## Phosphorylation sites in Caenorhabditis elegans L1 larvae after daf-15/Raptor knockdown compared with controls

TORC1 is a protein kinase complex that senses nutrients and promotes growth, protein synthesis and related processes while restraining autophagy. DAF-15 is the nematode counterpart of Raptor, the scaffold subunit that recruits substrates to the TOR kinase. Whole L1 larvae with reduced daf-15 were compared with control larvae. Phosphopeptides were enriched on titanium dioxide and quantified without labels, so each row is a phosphorylated residue on a given protein.

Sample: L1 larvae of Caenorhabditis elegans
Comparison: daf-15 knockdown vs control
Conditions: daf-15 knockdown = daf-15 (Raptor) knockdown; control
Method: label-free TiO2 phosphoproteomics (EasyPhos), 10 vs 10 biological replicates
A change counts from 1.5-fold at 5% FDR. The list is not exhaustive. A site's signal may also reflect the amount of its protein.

Of 9386 phosphorylation sites compared, 23 were higher and 19 lower in “daf-15 knockdown” than in “control”.

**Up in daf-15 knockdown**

| gene | residue | accession | name | factor | replicates agreeing |
| --- | --- | --- | --- | --- | --- |
| CELE_ZK829.7 | S12 | Q23624 | Enoyl reductase (ER) domain-containing protein | 5.7-fold | 10/10 |
| CELE_F23C8.14 | Y7 and/or Y11 | A0A061AEB7 | Lon proteolytic domain-containing protein | 5-fold | 8/8 |
| efk-1 | S348 | O01991 | Eukaryotic elongation factor 2 kinase | 3.4-fold | 10/10 |
| hlh-30 | S227 | H2KZZ2 | Helix-loop-helix protein 30 | 3.3-fold | 10/10 |
| icl-1 | S930 | Q10663 | Bifunctional glyoxylate cycle protein | 3.2-fold | 10/10 |
| feh-1 | S177 | Q9BKZ9 | Protein Fe65 homolog | 3.1-fold | 10/10 |
| sec-15 | S243 | Q18286 | Exocyst complex component 6 | 2.7-fold | 9/9 |
| hlh-30 | S199 | H2KZZ2 | Helix-loop-helix protein 30 | 2.5-fold | 10/10 |
| hda-4 | S162 | O17323 | Histone deacetylase 4 | 2.5-fold | 10/10 |
| CELE_F53F8.4 | S110 | O62261 | Domain of unknown function DB domain-containing protein | 2.5-fold | 10/10 |
| smk-1 | S871 | H2KYN6 | Serine/threonine-protein phosphatase 4 regulatory subunit 3-like central domain-containing protein | 2.5-fold | 10/10 |
| allo-1 | S56 | Q9U389 | Allophagy receptor allo-1 | 2.3-fold | 10/10 |
| paxt-1 | S115 | Q21738 | Partner of xrn-2 protein 1 | 2.3-fold | 10/10 |
| paxt-1 | S117 | Q21738 | Partner of xrn-2 protein 1 | 2.3-fold | 10/10 |
| CELE_F53F8.4 | S111 | O62261 | Domain of unknown function DB domain-containing protein | 2.2-fold | 10/10 |
| ztf-7 | S83 | Q20448 | Zinc finger protein ztf-7 | 2.1-fold | 9/10 |
| edc-3 | S124 | Q21740 | DFDF domain-containing protein | 2.1-fold | 10/10 |
| efk-1 | S349 | O01991 | Eukaryotic elongation factor 2 kinase | 2-fold | 10/10 |
| egl-4 | S449 | O76360 | cGMP-dependent protein kinase egl-4 | 2-fold | 10/10 |
| CELE_F35G2.5 | S118 | Q20066 | Conjugative transposon protein TraM | 1.9-fold | 10/10 |
| ztf-7 | S172 | Q20448 | Zinc finger protein ztf-7 | 1.8-fold | 10/10 |
| unc-22 | S6844 | Q23551 | Twitchin | 1.7-fold | 10/10 |
| lpin-1 | S238 | Q9XXT5 | LNS2/PITP domain-containing protein | 1.6-fold | 10/10 |

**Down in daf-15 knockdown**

| gene | residue | accession | protein name | factor | replicates agreeing |
| --- | --- | --- | --- | --- | --- |
| rsp-6 | S99 | Q18409 | Probable splicing factor, arginine/serine-rich 6 | 23-fold | 6/6 |
| rcan-1 | S202 | P53806 | Calcipressin-like protein | 9.3-fold | 7/7 |
| aly-2 | S173 | O62183 | Chromatin target of PRMT1 protein C-terminal domain-containing protein | 8.1-fold | 7/7 |
| C15B12.2 | T18 | Q18003 | Glycoprotein | 5.7-fold | 4/4 |
| cnp-2 | S678 | Q9U2D6 | Calcineurin-interacting protein 2 | 5.2-fold | 9/9 |
| bud-13 | S193 | P30640 | BUD13 homolog | 5.1-fold | 9/10 |
| smg-6 | S69 | Q9BL69 | PINc domain-containing protein | 4.5-fold | 8/8 |
| let-413 | S657 | O61967 | Protein Scribble homolog let-413 | 3.7-fold | 10/10 |
| madf-1 | S171 | U4PBX0 | MADF domain-containing protein | 3.2-fold | 8/8 |
| rps-6 | S231 | Q9NEN6 | Small ribosomal subunit protein eS6 | 2.6-fold | 9/10 |
| saeg-1 | T91 | Q20733 | Suppressor of activated egl-4 protein 1 | 2.5-fold | 6/6 |
| daf-15 | S1703 | G5EF88 | Raptor N-terminal CASPase-like domain-containing protein | 2.4-fold | 9/9 |
| CELE_F34D10.4 | S634 | Q19994 | C2H2-type domain-containing protein | 2.3-fold | 10/10 |
| unc-44 | S3372 | Q17490 | AO66 ankyrin | 2.2-fold | 10/10 |
| CELE_Y87G2A.19 | S16 | Q56VY4 | LITAF domain-containing protein | 2.1-fold | 10/10 |
| C37H5.5 | S166 | P91136 | Nucleolar complex protein 3 homolog | 2.1-fold | 10/10 |
| acin-1 | S156 | P91156 | SAP domain-containing protein | 1.9-fold | 9/9 |
| unc-15 | S28 | P10567 | Paramyosin | 1.9-fold | 10/10 |

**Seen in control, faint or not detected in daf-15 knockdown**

| gene | residue | accession | protein | replicates detected |
| --- | --- | --- | --- | --- |
| daf-15 | S912 | G5EF88 | Raptor N-terminal CASPase-like domain-containing protein | 10/10 |

The knockdown is visible in the data: phosphorylation of DAF-15 itself falls, and its S912 site was not detected in knockdown larvae. Ribosomal protein S6 (RPS-6) S231, a classic readout of TORC1 signalling through S6 kinase, is also lower, while two sites on HLH-30, the worm counterpart of the autophagy and lysosome regulator TFEB, are higher. Site intensities were not corrected for the amount of each protein, so some differences may reflect changes in protein level rather than in phosphorylation.